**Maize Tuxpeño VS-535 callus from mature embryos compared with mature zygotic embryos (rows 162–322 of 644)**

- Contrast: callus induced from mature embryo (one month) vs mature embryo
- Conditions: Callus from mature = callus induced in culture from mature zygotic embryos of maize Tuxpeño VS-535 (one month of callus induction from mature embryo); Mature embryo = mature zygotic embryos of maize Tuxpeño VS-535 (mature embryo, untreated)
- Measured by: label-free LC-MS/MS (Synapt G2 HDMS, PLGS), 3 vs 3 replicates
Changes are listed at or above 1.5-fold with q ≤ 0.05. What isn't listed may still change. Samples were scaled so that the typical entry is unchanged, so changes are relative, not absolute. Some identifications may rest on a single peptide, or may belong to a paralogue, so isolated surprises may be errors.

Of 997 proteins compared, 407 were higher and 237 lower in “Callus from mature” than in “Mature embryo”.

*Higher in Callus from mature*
- LOC100273404 (Actin-7) | 3.2-fold, 3/3 agree, q=4e-07
- LOC100284817 (Phosphoserine aminotransferase) | 3.2-fold, 3/3 agree, q=3e-06
- Zm00014a_037411 (Cysteine synthase) | 3.1-fold, 3/3 agree, q=6e-06
- SAHH (Adenosylhomocysteinase) | 3.1-fold, 3/3 agree, q=1e-05
- B6T440 (Adenosylhomocysteinase) | 3.1-fold, 3/3 agree, q=1e-05
- LOC100282150 (Adenosylhomocysteinase) | 3.1-fold, 3/3 agree, q=1e-05
- Maz83 (Actin) | 3.1-fold, 3/3 agree, q=3e-06
- LOC100193000 (Triose phosphate isomerase2) | 3-fold, 2/2 agree, q=0.003
- TPIC_4 (Triosephosphate isomerase_ chloroplastic) | 3-fold, 2/2 agree, q=0.003
- B6UG30 (Triosephosphate isomerase) | 3-fold, 2/2 agree, q=0.003
- A0A1X8FXB2 (Uncharacterized protein) | 3-fold, 2/2 agree, q=0.0004
- PHB2 (Prohibitin) | 3-fold, 3/3 agree, q=0.004
- ZEAMMB73_Zm00001d049239 (Adenosylhomocysteinase) | 2.9-fold, 3/3 agree, q=0.0001
- B6TXR8 (Phosphoserine aminotransferase) | 2.9-fold, 3/3 agree, q=7e-06
- ZEAMMB73_Zm00001d031136 (Cysteine synthase2) | 2.8-fold, 3/3 agree, q=9e-06
- LOC100279513 (Transket_pyr domain-containing protein) | 2.8-fold, 3/3 agree, q=0.0005
- ZEAMMB73_Zm00001d014030 (Malate dehydrogenase) | 2.8-fold, 3/3 agree, q=0.0003
- B4FDF4 (Triosephosphate isomerase, chloroplastic) | 2.7-fold, 2/2 agree, q=0.02
- FRK1_1 (Fructokinase-1) | 2.7-fold, 2/2 agree, q=0.004
- A0A1X8C9D1 (Uncharacterized protein) | 2.7-fold, 3/3 agree, q=1e-06
- B4FCE2 (Triosephosphate isomerase, chloroplastic) | 2.6-fold, 3/3 agree, q=0.004
- Q7SIC9 (Transketolase, chloroplastic) | 2.6-fold, 3/3 agree, q=0.0005
- GAPC (Glyceraldehyde 3-phosphate dehydrogenase) | 2.6-fold, 3/3 agree, q=5e-07
- ZEAMMB73_Zm00001d042453 (Aldolase1) | 2.6-fold, 3/3 agree, q=6e-07
- B6SL40 (D-3-phosphoglycerate dehydrogenase) | 2.6-fold, 3/3 agree, q=0.0001
- ZEAMMB73_Zm00001d042536 (Fructokinase1) | 2.6-fold, 2/2 agree, q=0.004
- LOC100280735 (D-3-phosphoglycerate dehydrogenase) | 2.6-fold, 3/3 agree, q=0.0002
- PGDH1_2 (D-3-phosphoglycerate dehydrogenase) | 2.6-fold, 3/3 agree, q=0.0002
- ZEAMMB73_Zm00001d043086 (23-bisphosphoglycerate-independent phosphoglycerate mutase 1) | 2.6-fold, 2/2 agree, q=0.001
- C4J316 (D-3-phosphoglycerate dehydrogenase) | 2.5-fold, 3/3 agree, q=0.0003
- B4G177 (Transket_pyr domain-containing protein) | 2.5-fold, 3/3 agree, q=0.0005
- LOC100381658 (23-bisphosphoglycerate-independent phosphoglycerate mutase 1) | 2.5-fold, 2/2 agree, q=0.001
- PMGI_7 (2_3-bisphosphoglycerate-independent phosphoglycerate mutase) | 2.5-fold, 2/2 agree, q=0.0002
- ZEAMMB73_Zm00001d002051 (D-3-phosphoglycerate dehydrogenase 3 chloroplastic) | 2.5-fold, 3/3 agree, q=6e-05
- P80608 (Cysteine synthase) | 2.5-fold, 3/3 agree, q=7e-06
- LOC542438 (Cysteine synthase) | 2.5-fold, 3/3 agree, q=8e-06
- Maz95 (Actin) | 2.5-fold, 3/3 agree, q=1e-05
- LOC542247 (Sucrose synthase) | 2.5-fold, 3/3 agree, q=1e-06
- SUS1_0 (Sucrose synthase) | 2.5-fold, 3/3 agree, q=1e-06
- ZEAMMB73_Zm00001d047253 (Sucrose synthase) | 2.5-fold, 3/3 agree, q=1e-06
- SUS1 (Sucrose synthase 2) | 2.4-fold, 3/3 agree, q=1e-06
- ZEAMMB73_Zm00001d038579 (Phosphoglycerate kinase) | 2.4-fold, 3/3 agree, q=0.006
- ZEAMMB73_Zm00001d045451 (Transketolase 1) | 2.4-fold, 3/3 agree, q=0.0006
- B6T8M9 (Mitochondrial prohibitin complex protein 2) | 2.4-fold, 3/3 agree, q=0.02
- LOC103645840 (D-3-phosphoglycerate dehydrogenase) | 2.4-fold, 3/3 agree, q=0.0003
- APX1_5 (L-ascorbate peroxidase 1_ cytosolic) | 2.4-fold, 3/3 agree, q=3e-06
- LOC103639279 (APx1-Cytosolic Ascorbate Peroxidase) | 2.4-fold, 3/3 agree, q=3e-06
- LOC100283878 (Actin-7) | 2.4-fold, 3/3 agree, q=1e-06
- Q84QI1 (Actin) | 2.4-fold, 3/3 agree, q=0.0001
- Zm00014a_035183 (Actin-7) | 2.4-fold, 3/3 agree, q=1e-06
- B6TCJ1 (Mitochondrial prohibitin complex protein 2) | 2.4-fold, 3/3 agree, q=0.02
- PGDH1_1 (D-3-phosphoglycerate dehydrogenase) | 2.4-fold, 3/3 agree, q=0.0002
- C7F8N7 (Actin) | 2.4-fold, 3/3 agree, q=0.0002
- MDHC_0 (Malate dehydrogenase) | 2.4-fold, 3/3 agree, q=1e-05

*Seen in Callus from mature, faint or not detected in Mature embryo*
- P49174 (Beta-fructofuranosidase, cell wall isozyme) | 3/3 replicates
- B6SGT3 (Xylanase inhibitor protein 1) | 3/3 replicates
- LOC103635393 (Peroxidase) | 3/3 replicates
- G6PGH1_0 (6-phosphogluconate dehydrogenase_ decarboxylating) | 3/3 replicates
- pdh1 (6-phosphogluconate dehydrogenase_ decarboxylating) | 3/3 replicates
- LOC541699 (6-phosphogluconate dehydrogenase_ decarboxylating) | 3/3 replicates
- PAL1_0 (Phenylalanine ammonia-lyase) | 3/3 replicates
- INVA (Beta-fructofuranosidase_ cell wall isozyme) | 3/3 replicates
- LOC100381602 (Nucleoside diphosphate kinase) | 3/3 replicates
- ZEAMMB73_Zm00001d014739 (Actin-7) | 3/3 replicates
- C0P746 (Uncharacterized protein) | 3/3 replicates
- PAL1_1 (Phenylalanine ammonia-lyase) | 3/3 replicates
- B4FRC6 (Peptidase A1 domain-containing protein) | 3/3 replicates
- ZEAMMB73_Zm00001d051161 (Phenylalanine ammonia lyase3) | 3/3 replicates
- B6TDD0 (Polygalacturonase inhibitor 1) | 3/3 replicates
- G6PGH1_1 (6-phosphogluconate dehydrogenase_ decarboxylating) | 3/3 replicates
- ZEAMMB73_Zm00001d035925 (6-phosphogluconate dehydrogenase_ decarboxylating) | 3/3 replicates
- LOC541700 (6-phosphogluconate dehydrogenase_ decarboxylating) | 3/3 replicates
- pdh2 (6-phosphogluconate dehydrogenase_ decarboxylating) | 3/3 replicates
- ZEAMMB73_Zm00001d006623 (Polygalacturonase inhibitor 1) | 3/3 replicates
- FOR1_3 (Polygalacturonase inhibitor 1) | 3/3 replicates
- B6U4D6 (Phenylalanine ammonia-lyase) | 3/3 replicates
- ZEAMMB73_Zm00001d039143 (Actin-7) | 3/3 replicates
- C0PGG0 (LRRNT_2 domain-containing protein) | 3/3 replicates
- ZEAMMB73_Zm00001d009276 (Actin-7) | 3/3 replicates
- tolB_2 (Protein TolB) | 3/3 replicates
- ZEAMMB73_Zm00001d022277 (TolB protein-related) | 3/3 replicates
- LOC100191862 (dTDP-glucose dehydratase homolog csu219) | 3/3 replicates
- UXS6_3 (UDP-glucuronic acid decarboxylase 6) | 3/3 replicates
- ZEAMMB73_Zm00001d054044 (Catalase) | 3/3 replicates
- CAT3 (Catalase) | 3/3 replicates
- ZEAMMB73_Zm00001d003247 (Malate synthase) | 3/3 replicates
- B6U2X8 (Xylanase inhibitor protein 1) | 3/3 replicates
- RIXI_1 (Xylanase inhibitor protein 1) | 3/3 replicates
- ZEAMMB73_Zm00001d037656 (Xylanase inhibitor protein 1) | 3/3 replicates
- GLN5 (Glutamine synthetase root isozyme 4) | 3/3 replicates
- NDKR (Nucleoside diphosphate kinase) | 3/3 replicates
- C0PL33 (6-phosphogluconate dehydrogenase_ decarboxylating) | 3/3 replicates
- ZEAMMB73_Zm00001d021526 (Nucleoside diphosphate kinase) | 3/3 replicates
- Zm00014a_014220 (Glutamine synthetase) | 3/3 replicates
- Gln1-4 (Glutamine synthetase) | 3/3 replicates
- gs1-4 (Glutamine synthetase) | 3/3 replicates
- COMT1 (Caffeic acid 3-O-methyltransferase) | 3/3 replicates
- COMT (Caffeic acid 3-O-methyltransferase) | 3/3 replicates
- B6TKG5 (Quercetin 3-O-methyltransferase 1) | 3/3 replicates
- Q9S8F0 (Glutathione S-transferase isoform II) | 3/3 replicates
- B8A363 (Lipoxygenase domain-containing protein) | 3/3 replicates
- B6SZK4 (Polygalacturonase inhibitor 1) | 3/3 replicates
- C0P7P3 (Phenylalanine ammonia-lyase) | 3/3 replicates
- UXS6_1 (UDP-glucuronic acid decarboxylase 6) | 3/3 replicates
- LOC100193447 (UDP-glucuronic acid decarboxylase 5) | 3/3 replicates
- B6UIR3 (UDP-glucuronic acid decarboxylase 1) | 3/3 replicates
- ZEAMMB73_Zm00001d031209 (Benzoxazinone synthesis9) | 3/3 replicates
- BX9_3 (DIMBOA UDP-glucosyltransferase BX9) | 3/3 replicates

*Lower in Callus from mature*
- B6TJT5 (14-3-3-like protein GF14-6) | 3.5-fold, 2/2 agree, q=0.0004
- ZEAMMB73_Zm00001d043158 (Tubulin beta chain) | 3.5-fold, 2/2 agree, q=2e-05
- Q9SBE9 (Globulin-1) | 3.5-fold, 3/3 agree, q=4e-07
- TUBB6 (Tubulin beta-6 chain) | 3.5-fold, 2/2 agree, q=3e-05
- TUBB2 (Tubulin beta-2 chain) | 3.4-fold, 2/2 agree, q=2e-05
- TUBB7 (Tubulin beta-7 chain) | 3.4-fold, 2/2 agree, q=2e-05
- TUBB7_3 (Tubulin beta chain) | 3.4-fold, 2/2 agree, q=2e-05
- C0PA67 (Tubulin beta chain) | 3.4-fold, 2/2 agree, q=1e-05
- O81250 (Globulin-1) | 3.4-fold, 3/3 agree, q=3e-07
- tif-4A3 (Translational initiation factor eIF-4A) | 3.4-fold, 3/3 agree, q=3e-06
- B6T7L9 (14-3-3-like protein) | 3.4-fold, 2/2 agree, q=0.0002
- B4FT47 (14_3_3 domain-containing protein) | 3.4-fold, 2/2 agree, q=0.0002
- LOC100279512 (General regulatory factor2) | 3.4-fold, 2/2 agree, q=0.0006
- GF14D_0 (14-3-3-like protein GF14-D) | 3.3-fold, 2/2 agree, q=0.0003
- Q9SBE8 (Globulin-1) | 3.3-fold, 3/3 agree, q=4e-07
- GRF2 (14-3-3-like protein GF14-12) | 3.3-fold, 2/2 agree, q=0.0005
- ATPA_0 (ATP synthase subunit alpha) | 3.3-fold, 3/3 agree, q=8e-05
- LOC100382290 (Tubulin beta chain) | 3.3-fold, 2/2 agree, q=4e-05
- PGMC2_4 (Phosphoglucomutase_ cytoplasmic 2) | 3.3-fold, 2/2 agree, q=0.004
- ZEAMMB73_Zm00001d022421 (Hydroxyproline-rich glycoprotein family protein) | 3.2-fold, 3/3 agree, q=3e-06
- LOC103647533 (Heat shock protein 90-2) | 3.2-fold, 3/3 agree, q=2e-05
- R40G2_0 (Ricin B-like lectin R40G2) | 3.2-fold, 3/3 agree, q=3e-06
- Zm00014a_032358 (Eukaryotic initiation factor 4A-3) | 3.2-fold, 3/3 agree, q=0.0001
- LOC100381303 (Tubulin alpha chain) | 3.2-fold, 3/3 agree, q=0.0006
- O81252 (Globulin-1) | 3.2-fold, 3/3 agree, q=3e-07
- Q9SBF0 (Globulin-1) | 3.2-fold, 3/3 agree, q=3e-07
- Q9SBF1 (Globulin-1) | 3.2-fold, 3/3 agree, q=3e-07
- tif4A2 (Translation initiation factor 4A2) | 3.1-fold, 2/2 agree, q=0.006
- Q9SBF2 (Globulin-1) | 3.1-fold, 3/3 agree, q=3e-07
- B8A2B4 (WD_REPEATS_REGION domain-containing protein) | 3.1-fold, 3/3 agree, q=4e-05
- ZEAMMB73_Zm00001d013367 (Tubulin alpha chain) | 3.1-fold, 3/3 agree, q=0.0006
- Q9SBE6 (Globulin-1) | 3.1-fold, 3/3 agree, q=1e-07
- ZEAMMB73_Zm00001d007446 (14-3-3-like protein) | 3.1-fold, 2/2 agree, q=0.0003
- GF14D_2 (14-3-3-like protein GF14-D) | 3.1-fold, 2/2 agree, q=0.0004
- LOC542285 (14-3-3-like protein) | 3.1-fold, 2/2 agree, q=0.0003
- ATPB_4 (ATP synthase subunit beta) | 3.1-fold, 3/3 agree, q=7e-06
- B6SZB9 (14-3-3-like protein) | 3.1-fold, 2/2 agree, q=0.001
- TUBA1 (Tubulin alpha-1 chain) | 3.1-fold, 3/3 agree, q=0.0008
- ZEAMMB73_Zm00001d038929 (ATP synthase subunit beta) | 3-fold, 3/3 agree, q=7e-06
- ATPB (ATP synthase subunit beta, mitochondrial) | 3-fold, 3/3 agree, q=7e-06
- LOC100272368 (Heat shock protein 90-2) | 3-fold, 3/3 agree, q=9e-05
- B6T505 (Tubulin beta chain) | 3-fold, 2/2 agree, q=8e-05
- Q9SBE7 (Globulin-1) | 3-fold, 3/3 agree, q=3e-07
- O81251 (Globulin-1) | 3-fold, 3/3 agree, q=3e-07
- ZEAMMB73_Zm00001d021885 (Triose phosphate isomerase1) | 2.9-fold, 2/2 agree, q=0.002
- C0P597 (Tubulin beta chain) | 2.9-fold, 2/2 agree, q=0.0001
- TUBA3 (Tubulin alpha-3 chain) | 2.9-fold, 3/3 agree, q=0.002
- LOC100216946 (Guanine nucleotide-binding protein beta subunit-like protein) | 2.9-fold, 3/3 agree, q=0.0001
- RACK1A_1 (Guanine nucleotide-binding protein subunit beta-like protein A) | 2.9-fold, 3/3 agree, q=0.0001
- ZEAMMB73_Zm00001d025617 (General regulatory factor2) | 2.9-fold, 2/2 agree, q=0.001
- B4G1F3 (Tubulin beta chain) | 2.9-fold, 2/2 agree, q=0.0001
- ZEAMMB73_Zm00001d006008 (Heat shock protein 90-2) | 2.8-fold, 3/3 agree, q=3e-05
- B4FIT6 (aconitate hydratase) | 2.8-fold, 2/2 agree, q=0.001